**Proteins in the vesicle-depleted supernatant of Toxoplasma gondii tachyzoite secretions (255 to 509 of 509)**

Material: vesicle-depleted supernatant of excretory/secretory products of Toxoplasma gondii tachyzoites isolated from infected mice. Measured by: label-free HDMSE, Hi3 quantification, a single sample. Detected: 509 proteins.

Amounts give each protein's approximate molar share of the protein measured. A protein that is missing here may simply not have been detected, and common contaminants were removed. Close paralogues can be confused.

- Uncharacterized protein (TGGT1_254570) [0.079%]
- Leucyl aminopeptidase LAP (TGGT1_290670) [0.079%]
- Uncharacterized protein (TGGT1_230180) [0.079%]
- Dipeptidyl peptidase 1 (TGGT1_289620) [0.078%]
- ATP synthase subunit beta (TGGT1_261950) [0.077%]
- Prolyl endopeptidase (TGGT1_286120) [0.077%]
- Tsp1 domain TSP12 (Precursor),related protein (TGGT1_279420) [0.076%]
- Putative pre-mRNA branch site protein p14 (TGGT1_305010) [0.076%]
- Alba 1 (TGGT1_221380) [0.076%]
- Superoxide dismutase [Fe] (TGGT1_316330) [0.076%]
- Succinate--CoA ligase [ADP-forming] subunit beta, mitochondrial (TGGT1_309752) [0.076%]
- Putative anonymous antigen-1 (TGGT1_312630) [0.076%]
- Rhoptry protein ROP18 (TGGT1_205250) [0.075%]
- TGGT1_263650 [0.075%]
- Proteasome subunit alpha type (TGGT1_249590) [0.073%]
- RNA helicase (TGGT1_256770) [0.073%]
- Cyclic phosphodiesterase-like protein (TGGT1_249780) [0.073%]
- Phosphatidylethanolamine-binding protein (TGGT1_207930) [0.073%]
- Putative 60S ribosomal protein L7a (TGGT1_313560) [0.071%]
- Histone family DNA-binding protein (TGGT1_227970) [0.071%]
- CTP synthase (TGGT1_299210) [0.071%]
- Small nuclear ribonucleoprotein Sm D3 (TGGT1_309740) [0.07%]
- Pre-mRNA-processing factor 19 (TGGT1_320210) [0.07%]
- Ribosomal protein RPL6 (TGGT1_313390) [0.069%]
- Putative methyltransferase (TGGT1_310070) [0.068%]
- Rhoptry neck protein RON4 (TGGT1_229010) [0.068%]
- Nucleolar protein 56 (TGGT1_247470) [0.068%]
- Putative proliferation-associated protein 2G4 (TGGT1_279390) [0.068%]
- AMP-binding enzyme domain-containing protein (TGGT1_310080) [0.067%]
- Rhoptry protein ROP13 (TGGT1_312270) [0.067%]
- Uncharacterized protein (TGGT1_222100) [0.067%]
- Adenosylhomocysteinase (TGGT1_225050) [0.066%]
- Elongation factor 1-alpha (TGGT1_359490) [0.066%]
- Proteasome subunit alpha type-2 (TGGT1_287210) [0.066%]
- Putative proteasome subunit alpha type 1 (TGGT1_278050) [0.066%]
- SAG-related sequence SRS17B (TGGT1_319350) [0.064%]
- Immune mapped protein 2 N-terminal domain-containing protein (TGGT1_225940) [0.063%]
- Calmodulin (TGGT1_257680) [0.062%]
- YagE family protein (TGGT1_268630) [0.062%]
- Uncharacterized protein (TGGT1_248740) [0.06%]
- uracil phosphoribosyltransferase (TGGT1_312480) [0.06%]
- Redoxin domain-containing protein (TGGT1_286630) [0.06%]
- Uncharacterized protein (TGGT1_244250) [0.059%]
- Heat shock protein HSP21 (TGGT1_312600) [0.058%]
- Succinate dehydrogenase [ubiquinone] flavoprotein subunit, mitochondrial (TGGT1_215590) [0.058%]
- PDI family protein (TGGT1_232410) [0.058%]
- Selenide, water dikinase (TGGT1_280560) [0.058%]
- DnaK family protein (TGGT1_226830) [0.057%]
- Rhoptry neck protein RON3 (TGGT1_223920) [0.057%]
- Uncharacterized protein (TGGT1_237180) [0.057%]
- TGGT1_320670 [0.056%]
- Uncharacterized protein (TGGT1_244690) [0.056%]
- Putative heat shock protein 75 (TGGT1_292920) [0.056%]
- fructose-bisphosphatase (TGGT1_247510) [0.056%]
- Cold-shock DNA-binding domain-containing protein (TGGT1_320600) [0.054%]
- non-specific serine/threonine protein kinase (TGGT1_301440) [0.053%]
- Splicing factor 3B subunit 4 (TGGT1_224580) [0.053%]
- TGGT1_233110 [0.052%]
- proline--tRNA ligase (TGGT1_219850) [0.052%]
- Enoyl-acyl carrier reductase ENR (TGGT1_251930) [0.052%]
- Rhoptry neck protein RON8 (TGGT1_306060) [0.051%]
- Glutamate/leucine/phenylalanine/valine dehydrogenase family protein (TGGT1_249390) [0.051%]
- Hsp70 interacting protein HIP (TGGT1_232660) [0.051%]
- Rhoptry kinase family protein ROP11 (Incomplete catalytic triad) (TGGT1_227810) [0.051%]
- Regulator of chromosome condensation RCC1 (TGGT1_213900) [0.051%]
- Nuclear factor NF7 (TGGT1_248810) [0.05%]
- Small nuclear ribonucleoprotein (TGGT1_209690) [0.05%]
- RNA recognition motif-containing protein (TGGT1_321500) [0.05%]
- Surp module domain-containing protein (TGGT1_246500) [0.048%]
- RNA recognition motif-containing protein (TGGT1_290660) [0.048%]
- TGGT1_243960 [0.048%]
- Ribosomal protein RPL5 (TGGT1_320050) [0.048%]
- Eukaryotic translation initiation factor 3 subunit E (TGGT1_273520) [0.047%]
- TGGT1_310420 [0.047%]
- 2-oxoisovalerate dehydrogenase subunit alpha (TGGT1_239490) [0.046%]
- Pyridine nucleotide-disulfide oxidoreductase domain-containing protein (TGGT1_207620) [0.046%]
- Membrane occupation and recognition nexus protein MORN1 (TGGT1_310440) [0.046%]
- P21-carboxy-terminal region-binding protein (TGGT1_228490) [0.046%]
- Dense granule protein GRA5 (TGGT1_286450) [0.046%]
- Ribosomal protein RPL4 (TGGT1_309120) [0.045%]
- Nuclease and tudor domain-containing protein (TGGT1_238050) [0.045%]
- Uncharacterized protein (TGGT1_221470) [0.045%]
- 3-methyl-2-oxobutanoate dehydrogenase (2-methylpropanoyl-transferring) (TGGT1_314400) [0.045%]
- Signal recognition particle receptor alpha subunit (TGGT1_280610) [0.045%]
- Trypsin domain-containing protein (TGGT1_262920) [0.044%]
- Mov34/MPN/PAD-1 family protein (TGGT1_269250) [0.044%]
- Putative small GTP binding protein rab1a (TGGT1_214770) [0.044%]
- Fumarate hydratase (TGGT1_267330) [0.044%]
- 2-oxoglutarate dehydrogenase, mitochondrial (TGGT1_244200) [0.044%]
- Transmembrane protein (TGGT1_232000) [0.043%]
- Transmembrane protein (TGGT1_237015) [0.043%]
- Uncharacterized protein (TGGT1_268790) [0.042%]
- Uncharacterized protein (TGGT1_209600) [0.042%]
- protein-synthesizing GTPase (TGGT1_235970) [0.042%]
- Putative ClpB (TGGT1_275690) [0.042%]
- RNA helicase (TGGT1_233520) [0.041%]
- Transmembrane protein (TGGT1_313640) [0.041%]
- Putative ubiquitin specific protease 39 isoform 2 (TGGT1_294360) [0.041%]
- Peptidase family M3 protein (TGGT1_226420) [0.041%]
- FACT complex subunit (TGGT1_221670) [0.041%]
- Eukaryotic translation initiation factor 3 subunit K (TGGT1_262040) [0.041%]
- Adenylosuccinate lyase (TGGT1_263190) [0.04%]
- Ras family protein (TGGT1_257340) [0.039%]
- RNA recognition motif-containing protein (TGGT1_294710) [0.039%]
- Transmembrane protein (TGGT1_258870A) [0.039%]
- peptidylprolyl isomerase (TGGT1_314100) [0.039%]
- TGGT1_288680 [0.038%]
- Heat shock protein HSP29 (TGGT1_289600) [0.038%]
- T-complex protein 1 subunit alpha (TGGT1_229990) [0.038%]
- Apical cap protein 1 (TGGT1_311480) [0.038%]
- Pyrroline-5-carboxylate reductase (TGGT1_236070) [0.038%]
- Transmembrane protein (TGGT1_299780) [0.038%]
- Immune mapped protein 2 N-terminal domain-containing protein (TGGT1_293470) [0.037%]
- Polyadenylate-binding protein (TGGT1_224850) [0.037%]
- Transducin beta-like protein TBL1 (TGGT1_309140) [0.037%]
- Deoxyuridine 5'-triphosphate nucleotidohydrolase (TGGT1_233140) [0.036%]
- TGGT1_203170 [0.036%]
- Putative TCP-1 chaperonin (TGGT1_318410) [0.036%]
- Putative DnaJ protein (TGGT1_258390) [0.036%]
- V-type proton ATPase subunit G (TGGT1_246560) [0.036%]
- Uncharacterized protein (TGGT1_273860) [0.036%]
- 40S ribosomal protein S8 (TGGT1_245460) [0.036%]
- glycine--tRNA ligase (TGGT1_256990) [0.036%]
- Uncharacterized protein (TGGT1_208830) [0.035%]
- TGGT1_314080 [0.035%]
- Sedoheptulose-1,7-bisphosphatase (TGGT1_235700) [0.035%]
- Myosin D (TGGT1_263180) [0.035%]
- AMP-binding enzyme domain-containing protein (TGGT1_310150) [0.035%]
- Putative splicesome-associated protein (TGGT1_221950) [0.035%]
- Histone H2A (TGGT1_261250) [0.034%]
- Dihydropteroate synthase (TGGT1_259550) [0.034%]
- Ribosomal protein RPS20 (TGGT1_223050) [0.034%]
- Aspartate aminotransferase (TGGT1_248600) [0.034%]
- Putative cyclase-associated protein (TGGT1_310030) [0.034%]
- Small ribosomal subunit protein eS1 (TGGT1_232710) [0.033%]
- TGGT1_294280 [0.033%]
- Clathrin light chain (TGGT1_213030) [0.033%]
- Proteasome/cyclosome repeat-containing protein (TGGT1_263060) [0.033%]
- Ser/Thr phosphatase family protein (TGGT1_226072) [0.033%]
- TGGT1_212410 [0.032%]
- Uncharacterized protein (TGGT1_215430) [0.032%]
- Ubiquitin carboxyl-terminal hydrolase (TGGT1_311090) [0.032%]
- Uncharacterized protein (TGGT1_235140) [0.032%]
- S15 sporozoite-expressed protein (TGGT1_202390) [0.032%]
- Transmembrane protein (TGGT1_200360) [0.032%]
- MORN repeat-containing protein (TGGT1_207830) [0.032%]
- Ubiquitin interaction motif family protein (TGGT1_223960) [0.032%]
- Citrate synthase (TGGT1_268890) [0.032%]
- CRAL/TRIO domain-containing protein (TGGT1_228760) [0.031%]
- Phosphatidylethanolamine-binding protein (TGGT1_290300) [0.031%]
- TGGT1_212270 [0.031%]
- Lengsin (TGGT1_273490) [0.03%]
- PCI domain-containing protein (TGGT1_227960) [0.03%]
- Glycylpeptide N-tetradecanoyltransferase (TGGT1_209160) [0.03%]
- E1 ubiquitin-activating enzyme (TGGT1_290290) [0.029%]
- TGGT1_273905 [0.029%]
- non-specific serine/threonine protein kinase (TGGT1_252360) [0.029%]
- NAD(P)H-hydrate epimerase (TGGT1_249650) [0.029%]
- Proteasome subunit alpha type (TGGT1_216450) [0.028%]
- Transmembrane protein (TGGT1_212300) [0.028%]
- TGGT1_222000 [0.028%]
- Tetratricopeptide repeat-containing protein (TGGT1_294898) [0.028%]
- arginine--tRNA ligase (TGGT1_210840) [0.028%]
- asparagine synthase (glutamine-hydrolyzing) (TGGT1_253430) [0.028%]
- TGGT1_314350 [0.027%]
- TGGT1_258170 [0.027%]
- 26S proteasome regulatory subunit (TGGT1_228210) [0.027%]
- Glyceraldehyde-3-phosphate dehydrogenase GAPDH2 (TGGT1_269190) [0.027%]
- Protein kinase (TGGT1_259710) [0.026%]
- Glutathione peroxidase (TGGT1_266120) [0.026%]
- Eukaryotic translation initiation factor 2 subunit 1 (TGGT1_313230) [0.026%]
- orotate phosphoribosyltransferase (TGGT1_259660) [0.025%]
- Serine protease (TGGT1_290840) [0.025%]
- TGGT1_214820 [0.025%]
- Putative eukaryotic initiation factor-3, subunit 5 (TGGT1_228190) [0.025%]
- Rhoptry kinase family protein ROP39 (TGGT1_262050) [0.025%]
- Uncharacterized protein (TGGT1_315610) [0.025%]
- Histone arginine methyltransferase PRMT1 (TGGT1_219520) [0.024%]
- TGGT1_220170 [0.024%]
- Cof family hydrolase subfamily protein (TGGT1_243910) [0.024%]
- Uncharacterized protein (TGGT1_260520) [0.023%]
- Putative cell-cycle-associated protein kinase GSK (TGGT1_265330) [0.023%]
- V-type proton ATPase subunit H (TGGT1_208590) [0.023%]
- pyruvate kinase (TGGT1_299070) [0.023%]
- MaoC family domain-containing protein (TGGT1_229140) [0.022%]
- Proteasome subunit beta (TGGT1_254900) [0.022%]
- TGGT1_293510 [0.022%]
- Small-subunit processome Utp12 domain-containing protein (TGGT1_203370) [0.022%]
- Putative adenylate kinase (TGGT1_224900) [0.022%]
- HEAT repeat-containing protein (TGGT1_216590) [0.021%]
- TGGT1_311870 [0.021%]
- ADP ribosylation factor ARF1 (TGGT1_276140) [0.021%]
- TGGT1_312200 [0.021%]
- Proteasome/cyclosome repeat protein (TGGT1_361650) [0.02%]
- Proteasome regulatory subunit (TGGT1_269840) [0.02%]
- Transmembrane protein (TGGT1_217530) [0.02%]
- Eukaryotic translation initiation factor 3 subunit C (TGGT1_294620) [0.02%]
- TGGT1_214970 [0.019%]
- Putative ATP synthase (TGGT1_226000) [0.019%]
- tRNA binding domain-containing protein (TGGT1_223140) [0.019%]
- TGGT1_237220 [0.019%]
- Transmembrane protein (TGGT1_310790) [0.019%]
- Uncharacterized protein (TGGT1_313380) [0.019%]
- Microtubule-binding protein (TGGT1_249990) [0.019%]
- TGGT1_216670 [0.019%]
- Ribonucleoside-diphosphate reductase small subunit (TGGT1_207060) [0.019%]
- Proteasome 26S regulatory subunit (TGGT1_313410) [0.018%]
- TGGT1_291950 [0.018%]
- TGGT1_306960 [0.018%]
- TGGT1_225430 [0.018%]
- TGGT1_288570 [0.018%]
- 60S ribosomal protein L18a (TGGT1_262670) [0.018%]
- Eukaryotic translation initiation factor 3 subunit L (TGGT1_273460) [0.017%]
- Uncharacterized protein (TGGT1_209890) [0.017%]
- RNA helicase (TGGT1_236650) [0.017%]
- Glucosephosphate-mutase GPM1 (TGGT1_285980B) [0.016%]
- TGGT1_251170 [0.016%]
- Immune mapped protein 2 N-terminal domain-containing protein (TGGT1_253820) [0.016%]
- Transmembrane protein (TGGT1_258462) [0.015%]
- TGGT1_263560 [0.015%]
- Putative polyphosphoinositide binding protein (TGGT1_237000) [0.015%]
- rRNA 2'-O-methyltransferase fibrillarin (TGGT1_311430) [0.015%]
- Putative splicing factor 3A subunit 2 (TGGT1_228000) [0.014%]
- TGGT1_315620 [0.014%]
- GTPase RAB7 (TGGT1_248880) [0.014%]
- TGGT1_256025 [0.013%]
- Uncharacterized protein (TGGT1_247530) [0.013%]
- Apicoplast-associated thioredoxin family protein Atrx1 (TGGT1_312110) [0.013%]
- SRP40, C-terminal domain-containing protein (TGGT1_209860) [0.012%]
- TGGT1_215410 [0.012%]
- Ras-related protein Rab11 (TGGT1_289680) [0.011%]
- CDK5 regulatory subunit-associated protein 3 (TGGT1_310630) [0.011%]
- FACT complex subunit SSRP1 (TGGT1_261460) [0.011%]
- rRNA pseudouridine synthase (TGGT1_214210) [0.011%]
- isocitrate dehydrogenase (NADP(+)) (TGGT1_266760) [0.01%]
- TGGT1_261490 [0.01%]
- TGGT1_296340 [0.0095%]
- TGGT1_267420 [0.009%]
- EF-1 guanine nucleotide exchange domain-containing protein (TGGT1_219140) [0.0088%]
- TGGT1_223150 [0.0085%]
- TGGT1_209420 [0.0077%]
- TGGT1_304680 [0.0077%]
- TGGT1_270280 [0.0075%]
- TGGT1_258570 [0.0073%]
- TGGT1_310850 [0.0063%]
- Putative subunit of proteaseome activator complex (TGGT1_251760) [0.0058%]
- TGGT1_271250 [0.0054%]
- Microneme protein MIC17C (TGGT1_200230) [0.0049%]
- TGGT1_202445 [0.0047%]
- TGGT1_244950 [0.0045%]
- TGGT1_315510 [0.004%]
- 6-phosphogluconate dehydrogenase, decarboxylating (TGGT1_307850) [0.0037%]
- TGGT1_307575 [0.0037%]
- Putative peptidase M16 family potein (TGGT1_236210) [0.0035%]
- TGGT1_213380 [0.003%]